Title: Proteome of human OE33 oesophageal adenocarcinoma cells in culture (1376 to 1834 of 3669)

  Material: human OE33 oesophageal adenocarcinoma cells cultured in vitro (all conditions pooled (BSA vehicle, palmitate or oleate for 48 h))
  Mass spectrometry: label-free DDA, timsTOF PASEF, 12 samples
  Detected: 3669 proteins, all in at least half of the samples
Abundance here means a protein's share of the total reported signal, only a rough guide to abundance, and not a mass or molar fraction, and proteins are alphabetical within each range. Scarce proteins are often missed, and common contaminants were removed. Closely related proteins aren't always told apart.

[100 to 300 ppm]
  ABCF3
  ABHD11
  ACAP2
  ACBD5
  ACSF2
  ACSL4
  ADIRF
  ADK
  AFDN
  ALDH3A2
  ALDH7A1
  ALG1
  ANP32B
  ANP32E
  AP2M1
  ARFGEF1
  ARHGEF1
  ATG3
  ATP2A3
  ATP5F1C
  ATP5PF
  ATP6V1G1
  ATP6V1H
  BAIAP2
  BCAP29
  BCOR
  BUD31
  BZW1
  CBX1
  CBX5
  CCDC124
  CDK11B/CDK11A
  CDK12
  CELF1
  CHERP
  CHID1
  CHMP5
  CLIC4
  CLUH
  CNDP2
  CNOT10
  CNPY2
  COA4
  COASY
  COG6
  COPZ1
  COTL1
  CSTF1
  CTNNBL1
  CTSA
  CUL4B
  CUL5
  CUX1
  DBNL
  DDX27
  DDX39A
  DDX56
  DEK
  DHRS7
  DNAJC5
  DNMT1
  DNPH1
  DST
  DTYMK
  EBNA1BP2
  ECH1
  ECPAS
  EGFR
  EML4
  EPB41L2
  ERLIN1
  EXOSC1
  EXOSC2
  FAF2
  FAM114A1
  FAM162A
  FDXR
  FERMT1
  FHL2
  FKBP2
  FKBP5
  FKBP8
  FMC1/LUC7L2
  FOXK1
  GDA
  GFM1
  GFPT1
  GMPR2
  GOLPH3
  GOT2
  GSTT1
  GTF2E2
  GTF2F1
  H1-10
  HAGH
  HARS1
  HEXIM1
  HK1
  HMGN1
  HNRNPH2
  HNRNPUL1
  HP1BP3
  HTATSF1
  HUWE1
  INF2
  IRF2BP2
  ITGAV
  ITGB4
  KIF5B
  KIFBP
  LGMN
  LMAN1
  LONP1
  LPP
  LRATD2
  LRBA
  LSM1
  LSM14B
  LYAR
  LYPLA2
  M6PR
  MAIP1
  MARK2
  MCFD2
  MCM2
  MDN1
  MEMO1
  METAP2
  MISP
  MKI67
  MPHOSPH10
  MRPS31
  MRPS9
  MRRF
  MSMO1
  MTA2
  MTHFD1L
  MYG1
  MYO9B
  NAPA
  NDUFAF4
  NDUFB5
  NDUFS1
  NDUFS2
  NDUFS3
  NIBAN2
  NME3
  NMT1
  NNT
  NOC2L
  NPLOC4
  NTMT1
  NUBP1
  NUDT21
  NUP37
  NUP50
  NUP98
  OCIAD1
  OGA
  OPA1
  PABPC4
  PAPSS1
  PCDH1
  PDCD4
  PGM3
  PHPT1
  PLCB3
  PLPBP
  PLXNB2
  PMVK
  POGZ
  POLDIP2
  POLR2H
  PPFIA1
  PPFIBP1
  PPIG
  PPIL3
  PPME1
  PPP1R7
  PPP6R3
  PRKAA1
  PRKCI
  PRNP
  PROCR
  PRPF40A
  PRRC2C
  PSIP1
  PSMA4
  PSMD10
  PSMG1
  PTPN11
  PUS1
  RAB11FIP1
  RAB22A
  RAB5C
  RABGAP1
  RAC1
  RAP1A
  RBM25
  RCOR1
  REEP5
  REXO2
  RFC3
  RIMOC1
  RO60
  RPL35
  RPL7L1
  RPS23
  SAMHD1
  SARS1
  SART3
  SCFD1
  SCRIB
  SCYL1
  SDHB
  SEC23IP
  SERPINB6
  SF3B5
  SF3B6
  SH2D4A
  SLC25A12
  SLC4A7
  SMARCA5
  SMARCE1
  SMC4
  SMC5
  SPAG9
  SPINT2
  SPTLC1
  SRSF10
  SSBP1
  SSRP1
  STAG2
  STAMBP
  STK32C
  STK39
  STMN1
  SUCLG1
  SUPV3L1
  SYK
  TAP2
  TAPBP
  TATDN1
  TBL2
  TBRG4
  TCERG1
  TEX10
  THOC2
  TIAL1
  TIMM10
  TIMM13
  TMEM165
  TMEM167A
  TNFAIP2
  TNKS1BP1
  TOR4A
  TP53BP1
  TPR
  TRIP13
  TRMT1L
  TRMT6
  TRNT1
  TRRAP
  TSFM
  TTC9C
  TUBA1A/TUBA3D/TUBA3C/…
  TXNDC12
  UBA5
  UBAP2L
  UBE2K
  UFL1
  UNC13D
  UNC45A
  UQCRQ
  USP22/USP27X
  UTP4
  VAV2
  WASHC4
  WDR12
  WDR82
  XPNPEP1
  YTHDF2
  ZC3H15
  ZC3H18
  ZMPSTE24
  ZNF207
  ZNF326

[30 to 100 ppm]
  ADAM10
  ADH5
  AHNAK2
  AKAP12
  AKR7A3
  ALDH1B1
  ALOX5
  ANKRD22
  ANO6
  ANXA9
  AP2A2
  ARHGEF7
  ARMC10
  ARMT1
  ASAH1
  ASL
  BAZ1B
  BCAT2
  BICD1
  CAPZA1
  CARM1
  CASP3
  CIAPIN1
  CLPTM1L
  CMBL
  COPS2
  COPS3
  CPD
  CPOX
  CSDE1
  CSNK2A2
  CSTF3
  CTPS1
  CUL2
  CUL3
  CUL4A
  DNAJB12
  DNAJC13
  DNAJC2
  DNM1L
  DTX3L
  DYNC1LI2
  EPHA2
  EPN1
  EPS8L2
  ERCC3
  ESF1
  EXOSC5
  EXOSC7
  FASTKD2
  FLOT1
  GATD3
  GBF1
  GNG12
  GRIA2/GRIA1/GRIA3
  GRSF1
  GSK3B
  GTF2F2
  HAT1
  HEATR1
  HIBCH
  HIP1R
  IDH3A
  IGF2R
  IK
  ILVBL
  IPO9
  ITGA6
  IVD
  KPNA3
  L1RE1
  LAMB1
  LLGL2
  LRWD1
  LSM14A
  MAPRE3
  MAVS
  ME1
  MEPCE
  MLKL
  MMP7
  MRE11
  MRPL1
  MRPL4
  MRPS22
  MYCBP
  NDUFA10
  NDUFB4
  NHERF1
  NIF3L1
  NIPSNAP1
  NOL6
  NOP10
  NUP133
  NUP155
  NUP214
  NUP62
  NUP93
  OCRL
  PACSIN3
  PARG
  PAWR
  PBDC1
  PCYT1A
  PEPD
  PES1
  PGAM5
  PIGK
  PIN1
  PLAA
  PLAAT3
  PMPCA
  PNKP
  PNPT1
  PPIL4
  PPP1R2/PPP1R2B
  PRKRA
  PSMD4
  PSMF1
  PTRHD1
  PUM2
  PWP2
  PYCR3
  RAB5B
  RABEP2
  RAP1GDS1
  RBM10
  RBM22
  RBM5
  RCL1
  RDH11
  RNF113A
  RP2
  RPL13A
  RPL29
  RPL31
  RRM1
  S100A13
  SCARB2
  SCYL2
  SDHAF2
  SH3KBP1
  SNRPB2
  SNX12
  SNX6
  SNX8
  SP1
  SQLE
  SRP72
  SRSF6
  SSH3
  STAT3
  STON2
  STT3A
  SUMF2
  SUPT6H
  TAP1
  THOC6
  TIMM50
  TOP2B
  TPBG
  TRIM28
  TUBA4A
  UBR4
  UBXN7
  UFD1
  UQCRFS1/UQCRFS1P1
  USP10
  VAMP3
  XRN2
  ZFPL1
  ZFR